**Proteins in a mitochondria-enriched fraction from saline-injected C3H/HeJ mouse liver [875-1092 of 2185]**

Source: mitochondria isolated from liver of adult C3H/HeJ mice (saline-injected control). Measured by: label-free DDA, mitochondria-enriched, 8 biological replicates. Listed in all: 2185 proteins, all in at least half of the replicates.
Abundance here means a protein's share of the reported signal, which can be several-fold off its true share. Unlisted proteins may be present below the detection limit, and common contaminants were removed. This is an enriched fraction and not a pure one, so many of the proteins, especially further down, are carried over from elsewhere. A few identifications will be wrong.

| symbol | name | share (ppm) | known location |
| --- | --- | --- | --- |
| Rmdn2 | Regulator of microtubule dynamics protein 2 | 51 | membrane and cytoplasm |
| Plpbp | Pyridoxal phosphate homeostasis protein | 51 |  |
| Selenoo | Protein adenylyltransferase SelO, mitochondrial | 51 | mitochondrion |
| Myl6 | Myosin light polypeptide 6 | 51 |  |
| Ywhae | 14-3-3 protein epsilon | 51 | nucleus and cytoplasm |
| Cdh2 | Cadherin-2 | 51 | cell membrane and sarcolemma |
| Vcl | Vinculin | 51 | cell membrane and cell junction |
| Btd | Biotinidase | 50 | secreted and extracellular space |
| Gatb | Glutamyl-tRNA(Gln) amidotransferase subunit B, mitochondrial | 50 | mitochondrion |
| Hsd17b7 | 3-keto-steroid reductase/17-beta-hydroxysteroid dehydrogenase 7 | 50 | endoplasmic reticulum |
| Gba | Lysosomal acid glucosylceramidase | 50 |  |
| Etf1 | Eukaryotic peptide chain release factor subunit 1 | 50 | cytoplasm |
| Abcb10 | ATP-binding cassette sub-family B member 10, mitochondrial | 50 | mitochondrion |
| Abca6 | ATP-binding cassette sub-family A member 6 | 50 | Golgi |
| Pgrmc2 | Membrane-associated progesterone receptor component 2 | 50 | membrane and nucleus |
| Acsf3 | Malonate--CoA ligase ACSF3, mitochondrial | 50 | mitochondrion |
| Atp13a1 | Endoplasmic reticulum transmembrane helix translocase | 49 | endoplasmic reticulum |
| Mrps22 | Small ribosomal subunit protein mS22 | 49 | mitochondrion |
| Ifi30 | Gamma-interferon-inducible lysosomal thiol reductase | 49 | secreted and lysosome |
| Tomm70 | Mitochondrial import receptor subunit TOM70 | 49 | mitochondrion |
| Amy1 | Alpha-amylase 1 | 49 | secreted |
| Spr | Sepiapterin reductase | 49 | cytoplasm |
| Napsa | Napsin-A | 49 | secreted |
| Uroc1 | Urocanate hydratase | 48 |  |
| Chchd4 | Mitochondrial intermembrane space import and assembly protein 40 | 48 | mitochondrion |
| Flot1 | Flotillin-1 | 48 | cell membrane and endosome |
| Fkbp11 | Peptidyl-prolyl cis-trans isomerase FKBP11 | 48 | membrane |
| Coq5 | 2-methoxy-6-polyprenyl-1,4-benzoquinol methylase, mitochondrial | 48 | mitochondrion |
| Shmt1 | Serine hydroxymethyltransferase, cytosolic | 48 | cytoplasm |
| Fndc3a | Fibronectin type-III domain-containing protein 3A | 47 | Golgi |
| Ociad1 | OCIA domain-containing protein 1 | 47 | endosome |
| Cbr1 | Carbonyl reductase [NADPH] 1 | 47 | cytoplasm |
| Rhoa | Transforming protein RhoA | 47 | cell membrane and cytoplasm |
| Pbld1 | Phenazine biosynthesis-like domain-containing protein 1 | 46 |  |
| Lyrm4 | LYR motif-containing protein 4 | 46 | mitochondrion and nucleus |
| Mbl1 | Mannose-binding protein A | 45 | secreted |
| Ybx1 | Y-box-binding protein 1 | 45 | cytoplasm and nucleus |
| Tmem214 | Transmembrane protein 214 | 45 | endoplasmic reticulum |
| Proc | Vitamin K-dependent protein C | 45 | secreted and Golgi |
| Rras | Ras-related protein R-Ras | 45 | cell membrane |
| F10 | Coagulation factor X | 45 | secreted |
| Lima1 | LIM domain and actin-binding protein 1 | 45 | cytoplasm and cell junction |
| Abcb6 | ATP-binding cassette sub-family B member 6 | 44 | cell membrane and mitochondrion |
| Abcb7 | Iron-sulfur clusters transporter ABCB7, mitochondrial | 44 | mitochondrion |
| Rtn4ip1 | NAD(P)H oxidoreductase RTN4IP1, mitochondrial | 44 | mitochondrion |
| Pebp1 | Phosphatidylethanolamine-binding protein 1 | 44 | cytoplasm |
| Slc25a12 | Electrogenic aspartate/glutamate antiporter SLC25A12, mitochondrial | 44 | mitochondrion |
| Pdk1 | [Pyruvate dehydrogenase (acetyl-transferring)] kinase isozyme 1, mitochondrial | 44 | mitochondrion |
| Atp6v0d1 | V-type proton ATPase subunit d 1 | 44 | membrane and lysosome |
| Flnb | Filamin-B | 43 | cytoplasm and cell cortex |
| Pcbd2 | Pterin-4-alpha-carbinolamine dehydratase 2 | 43 |  |
| Arpc4 | Actin-related protein 2/3 complex subunit 4 | 43 | cytoplasm and cytoskeleton |
| Nags | N-acetylglutamate synthase, mitochondrial | 43 | mitochondrion |
| Coq7 | NADPH-dependent 3-demethoxyubiquinone 3-hydroxylase, mitochondrial | 43 | mitochondrion |
| Mtx2 | Metaxin-2 | 43 | mitochondrion |
| Myo1c | Unconventional myosin-Ic | 43 | cytoplasm and nucleus |
| Cisd2 | CDGSH iron-sulfur domain-containing protein 2 | 42 | endoplasmic reticulum and mitochondrion |
| Spcs3 | Signal peptidase complex subunit 3 | 42 | endoplasmic reticulum |
| Htra2 | Serine protease HTRA2, mitochondrial | 42 | mitochondrion |
| Mfn2 | Mitofusin-2 | 42 | mitochondrion |
| Hrg | Histidine-rich glycoprotein | 42 | secreted |
| Pacsin3 | Protein kinase C and casein kinase II substrate protein 3 | 42 | cytoplasm and cell membrane |
| Serpina1b | Alpha-1-antitrypsin 1-2 | 42 | secreted |
| Caprin1 | Caprin-1 | 42 | cytoplasm and cytoplasmic ribonucleoprotein granule |
| Maoa | Amine oxidase [flavin-containing] A | 41 | mitochondrion |
| Stxbp3 | Syntaxin-binding protein 3 | 41 | cytoplasm and cytosol |
| Surf1 | Surfeit locus protein 1 | 41 | mitochondrion |
| Man2b2 | Epididymis-specific alpha-mannosidase | 41 | secreted |
| Zmpste24 | CAAX prenyl protease 1 homolog | 41 | endoplasmic reticulum and nucleus |
| Itih2 | Inter-alpha-trypsin inhibitor heavy chain H2 | 41 | secreted |
| Rpl28 | Large ribosomal subunit protein eL28 | 41 | cytoplasm |
| Capza2 | F-actin-capping protein subunit alpha-2 | 41 |  |
| H2-D1 | H-2 class I histocompatibility antigen, D-K alpha chain | 41 |  |
| Vapb | Vesicle-associated membrane protein-associated protein B | 41 | endoplasmic reticulum |
| Pex19 | Peroxisomal biogenesis factor 19 | 41 | cytoplasm and peroxisome |
| Pdk2 | [Pyruvate dehydrogenase (acetyl-transferring)] kinase isozyme 2, mitochondrial | 40 | mitochondrion |
| Khk | Ketohexokinase | 40 |  |
| Mbl2 | Mannose-binding protein C | 40 | secreted |
| Gpx4 | Phospholipid hydroperoxide glutathione peroxidase GPX4 | 40 | mitochondrion and cytoplasm |
| Timm21 | Mitochondrial import inner membrane translocase subunit Tim21 | 40 | mitochondrion |
| Ehd3 | EH domain-containing protein 3 | 40 | recycling endosome membrane and cell membrane |
| Clu | Clusterin | 40 | secreted and nucleus |
| Rtcb | RNA-splicing ligase RtcB homolog | 40 | nucleus and cytoplasm |
| Cyp4f14 | Leukotriene-B4 omega-hydroxylase 3 | 40 | endoplasmic reticulum and microsome membrane |
| Pafah2 | Platelet-activating factor acetylhydrolase 2, cytoplasmic | 40 | cytoplasm and membrane |
| Ap1b1 | AP-1 complex subunit beta-1 | 40 | cytoplasmic vesicle and clathrin-coated vesicle membrane |
| Rab14 | Ras-related protein Rab-14 | 40 | recycling endosome and early endosome membrane |
| Anpep | Aminopeptidase N | 40 | cell membrane |
| Hyi | Putative hydroxypyruvate isomerase | 40 |  |
| Pex5 | Peroxisomal targeting signal 1 receptor | 40 | cytoplasm and cytosol |
| Cisd3 | CDGSH iron-sulfur domain-containing protein 3, mitochondrial | 39 | mitochondrion |
| Mtx1 | Metaxin-1 | 39 | mitochondrion |
| Rhot1 | Mitochondrial Rho GTPase 1 | 39 | mitochondrion |
| Dstn | Destrin | 39 |  |
| Tkt | Transketolase | 38 |  |
| Arpc1b | Actin-related protein 2/3 complex subunit 1B | 38 | cytoplasm and cytoskeleton |
| Pacsin2 | Protein kinase C and casein kinase substrate in neurons protein 2 | 38 | cytoplasm and cytoskeleton |
| Atp1b3 | Sodium/potassium-transporting ATPase subunit beta-3 | 38 | apical cell membrane and basolateral cell membrane |
| Acly | ATP-citrate synthase | 38 | cytoplasm and cytosol |
| Timm10 | Mitochondrial import inner membrane translocase subunit Tim10 | 38 | mitochondrion |
| Gfer | FAD-linked sulfhydryl oxidase ALR | 38 | mitochondrion |
| Cyp2d11 | Cytochrome P450 2D11 | 38 | endoplasmic reticulum and microsome membrane |
| Tapbp | Tapasin | 38 | endoplasmic reticulum |
| Hbb-b2 | Hemoglobin subunit beta-2 | 37 |  |
| Slc25a21 | Mitochondrial 2-oxodicarboxylate carrier | 37 | mitochondrion |
| Tmem135 | Transmembrane protein 135 | 37 | mitochondrion and peroxisome |
| Esd | S-formylglutathione hydrolase | 37 | cytoplasm and cytoplasmic vesicle |
| Mmab | Corrinoid adenosyltransferase MMAB | 37 | mitochondrion |
| Glb1 | Beta-galactosidase | 37 | lysosome |
| Ilvbl | 2-hydroxyacyl-CoA lyase 2 | 37 | endoplasmic reticulum |
| Tor1aip2 | Torsin-1A-interacting protein 2 | 37 |  |
| Apoc2 | Apolipoprotein C-II | 36 | secreted |
| Mgll | Monoglyceride lipase | 36 | cytoplasm and cytosol |
| Npc1 | NPC intracellular cholesterol transporter 1 | 36 | late endosome membrane and lysosome |
| Ftcd | Formimidoyltransferase-cyclodeaminase | 36 | cytoplasm and cytoskeleton |
| Ociad2 | OCIA domain-containing protein 2 | 36 | endosome and mitochondrion |
| H2-Q10 | H-2 class I histocompatibility antigen, Q10 alpha chain | 36 | membrane |
| Mthfs | 5-formyltetrahydrofolate cyclo-ligase | 35 | cytoplasm |
| Clec4f | C-type lectin domain family 4 member F | 35 | membrane |
| Flot2 | Flotillin-2 | 35 | cell membrane and membrane |
| Pnpo | Pyridoxine-5'-phosphate oxidase | 35 |  |
| Creld2 | Protein disulfide isomerase Creld2 | 35 | endoplasmic reticulum |
| Stim1 | Stromal interaction molecule 1 | 35 | cell membrane and endoplasmic reticulum |
| Sdf2 | Stromal cell-derived factor 2 | 35 | secreted |
| Pnpla8 | Calcium-independent phospholipase A2-gamma | 35 | endoplasmic reticulum and mitochondrion |
| Ugt1a9 | UDP-glucuronosyltransferase 1A9 | 34 | endoplasmic reticulum |
| Clic4 | Chloride intracellular channel protein 4 | 34 | cytoplasm and cytoskeleton |
| Apoo | MICOS complex subunit Mic26 | 34 | mitochondrion and endoplasmic reticulum |
| Immt | MICOS complex subunit Mic60 | 34 | mitochondrion |
| Mrpl13 | Large ribosomal subunit protein uL13m | 34 | mitochondrion |
| Yme1l1 | ATP-dependent zinc metalloprotease YME1L1 | 34 | mitochondrion |
| Serping1 | Plasma protease C1 inhibitor | 34 | secreted |
| Mrpl45 | Large ribosomal subunit protein mL45 | 34 | mitochondrion |
| Aldh1a7 | Aldehyde dehydrogenase, cytosolic 1 | 34 | cytoplasm |
| Ide | Insulin-degrading enzyme | 34 | cytoplasm and cytosol |
| Copa | Coatomer subunit alpha | 33 | cytoplasm and Golgi |
| Mrps30 | Large ribosomal subunit protein mL65 | 33 | mitochondrion |
| Echdc1 | Ethylmalonyl-CoA decarboxylase | 33 | cytoplasm and cytosol |
| Eif2s1 | Eukaryotic translation initiation factor 2 subunit 1 | 33 | cytoplasm and stress granule |
| Slc6a12 | Sodium- and chloride-dependent betaine transporter | 33 | basolateral cell membrane and cell membrane |
| Ergic1 | Endoplasmic reticulum-Golgi intermediate compartment protein 1 | 32 | endoplasmic reticulum and Golgi |
| Bpnt1 | 3'(2'),5'-bisphosphate nucleotidase 1 | 32 |  |
| Mrpl2 | Large ribosomal subunit protein uL2m | 32 | mitochondrion |
| Gdi2 | Rab GDP dissociation inhibitor beta | 32 | cytoplasm and membrane |
| Fam234a | Protein FAM234A | 32 | membrane |
| Nln | Neurolysin, mitochondrial | 32 | mitochondrion and cytoplasm |
| Nlrx1 | NLR family member X1 | 32 | mitochondrion |
| Ssbp1 | Single-stranded DNA-binding protein, mitochondrial | 32 | mitochondrion |
| Sdhc | Succinate dehydrogenase cytochrome b560 subunit, mitochondrial | 32 | mitochondrion |
| Coa3 | Cytochrome c oxidase assembly factor 3 homolog, mitochondrial | 32 | mitochondrion |
| Mrpl1 | Large ribosomal subunit protein uL1m | 32 | mitochondrion |
| Dynll2 | Dynein light chain 2, cytoplasmic | 32 | cytoplasm and cytoskeleton |
| Msn | Moesin | 31 | cell membrane and cytoplasm |
| Mrpl15 | Large ribosomal subunit protein uL15m | 31 | mitochondrion |
| Anxa2 | Annexin A2 | 31 | secreted and extracellular space |
| Stt3b | Dolichyl-diphosphooligosaccharide--protein glycosyltransferase subunit STT3B | 31 | endoplasmic reticulum |
| Slc22a19 | Solute carrier family 22 member 19 | 31 | apical cell membrane |
| Sec22b | Vesicle-trafficking protein SEC22b | 31 | endoplasmic reticulum and Golgi |
| Serhl | Serine hydrolase-like protein | 31 | cytoplasm and perinuclear region |
| Pdlim1 | PDZ and LIM domain protein 1 | 31 | cytoplasm and cytoskeleton |
| Ppa1 | Inorganic pyrophosphatase | 30 | cytoplasm |
| Ugdh | UDP-glucose 6-dehydrogenase | 30 |  |
| Mrc1 | Macrophage mannose receptor 1 | 30 | endosome membrane and cell membrane |
| Ero1a | ERO1-like protein alpha | 30 | endoplasmic reticulum and Golgi |
| Fabp5 | Fatty acid-binding protein 5 | 30 | cytoplasm and nucleus |
| Mrpl24 | Large ribosomal subunit protein uL24m | 30 | mitochondrion |
| Mrpl37 | Large ribosomal subunit protein mL37 | 30 | mitochondrion |
| Mrps36 | 28S ribosomal protein S36, mitochondrial | 30 |  |
| Asgr2 | Asialoglycoprotein receptor 2 | 30 | membrane |
| Hras | GTPase HRas | 30 | cell membrane and Golgi |
| Mif | Macrophage migration inhibitory factor | 29 | secreted and cytoplasm |
| Uba1 | Ubiquitin-like modifier-activating enzyme 1 | 29 | cytoplasm and mitochondrion |
| Acot2 | Acyl-coenzyme A thioesterase 2, mitochondrial | 29 | mitochondrion |
| Cyp4a10 | Cytochrome P450 4A10 | 29 | endoplasmic reticulum and microsome membrane |
| Ugp2 | UTP--glucose-1-phosphate uridylyltransferase | 29 | cytoplasm |
| Dap3 | Small ribosomal subunit protein mS29 | 29 | mitochondrion |
| Serpina1e | Alpha-1-antitrypsin 1-5 | 29 | secreted |
| Ywhag | 14-3-3 protein gamma | 29 | cytoplasm and cytosol |
| Tm9sf3 | Transmembrane 9 superfamily member 3 | 29 | membrane |
| Slc16a1 | Monocarboxylate transporter 1 | 29 | cell membrane and basolateral cell membrane |
| Serpina1d | Alpha-1-antitrypsin 1-4 | 29 | secreted |
| Hint1 | Adenosine 5'-monophosphoramidase HINT1 | 29 | cytoplasm and nucleus |
| Tuba4a | Tubulin alpha-4A chain | 28 | cytoplasm and cytoskeleton |
| Arpc1a | Actin-related protein 2/3 complex subunit 1A | 28 | cytoplasm and cytoskeleton |
| Agpat2 | 1-acyl-sn-glycerol-3-phosphate acyltransferase beta | 28 | endoplasmic reticulum |
| Fdps | Farnesyl pyrophosphate synthase | 28 | cytoplasm |
| Pgm1 | Phosphoglucomutase-1 | 28 | cytoplasm |
| Pex16 | Peroxisomal membrane protein PEX16 | 28 | peroxisome |
| Sfxn2 | Sideroflexin-2 | 28 | mitochondrion |
| Gnai3 | Guanine nucleotide-binding protein G(i) subunit alpha-3 | 28 | cytoplasm and cell membrane |
| Necap1 | Adaptin ear-binding coat-associated protein 1 | 28 | cytoplasmic vesicle and clathrin-coated vesicle membrane |
| Pura | Transcriptional activator protein Pur-alpha | 28 | nucleus |
| Prdx2 | Peroxiredoxin-2 | 28 | cytoplasm |
| Coro1b | Coronin-1B | 28 | cytoplasm and cytoskeleton |
| Pex11b | Peroxisomal membrane protein 11B | 27 | peroxisome |
| Mrpl53 | Large ribosomal subunit protein mL53 | 27 | mitochondrion |
| Ndufaf4 | NADH dehydrogenase [ubiquinone] 1 alpha subcomplex assembly factor 4 | 27 | mitochondrion and membrane |
| H3-3a | Histone H3.3 | 27 | nucleus and chromosome |
| Dcakd | Dephospho-CoA kinase domain-containing protein | 27 |  |
| Tmx1 | Thioredoxin-related transmembrane protein 1 | 27 | endoplasmic reticulum and mitochondrion |
| Slc38a4 | Sodium-coupled neutral amino acid transporter 4 | 27 | cell membrane and cell projection |
| Anxa5 | Annexin A5 | 27 |  |
| Qprt | Nicotinate-nucleotide pyrophosphorylase [carboxylating] | 27 |  |
| Soat2 | Sterol O-acyltransferase 2 | 27 | endoplasmic reticulum |
| Mrpl27 | Large ribosomal subunit protein bL27m | 27 | mitochondrion |
| Gnai2 | Guanine nucleotide-binding protein G(i) subunit alpha-2 | 26 | cytoplasm and cytoskeleton |
| Cyp4a12b | Cytochrome P450 4A12B | 26 | endoplasmic reticulum and microsome membrane |
| Nudt8 | Mitochondrial coenzyme A diphosphatase NUDT8 | 26 | mitochondrion |
| Abhd1 | Protein ABHD1 | 26 | membrane |
| Neu1 | Sialidase-1 | 26 | lysosome and cell membrane |
| Cdc42bpb | Serine/threonine-protein kinase MRCK beta | 26 | cytoplasm and cell membrane |
| Ambp | Protein AMBP | 26 | secreted and endoplasmic reticulum |
| Myl12b | Myosin regulatory light chain 12B | 26 |  |
| Rab6a | Ras-related protein Rab-6A | 26 | Golgi and cytoplasmic vesicle |
| Agps | Alkyldihydroxyacetonephosphate synthase, peroxisomal | 26 | peroxisome |
| Xpnpep3 | Xaa-Pro aminopeptidase 3 | 26 | mitochondrion and cytoplasm |
| Tm7sf2 | Delta(14)-sterol reductase TM7SF2 | 26 | endoplasmic reticulum and microsome membrane |
| Mrps9 | Small ribosomal subunit protein uS9m | 25 | mitochondrion |